Thioredoxin domain-containing protein (CELE_F29B9.5) in Caenorhabditis elegans [Q95Q57]

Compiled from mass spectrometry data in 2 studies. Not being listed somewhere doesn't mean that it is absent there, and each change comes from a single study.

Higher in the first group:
- whole L1 larvae of Caenorhabditis elegans (wild type N2) | UV-B (60 mJ/cm2, 6 h) vs mock treatment | 1.6x (n=5)
- whole L1 larvae of Caenorhabditis elegans lin-52(n771) mutants | UV-B (60 mJ/cm2, 6 h) vs mock treatment | 1.5x (n=5)
- soluble fraction of lysate from non-synchronized hsp-17 deletion Caenorhabditis elegans heated at 37 °C | added Hsp17 vs no added chaperone | 1.7x (n=4)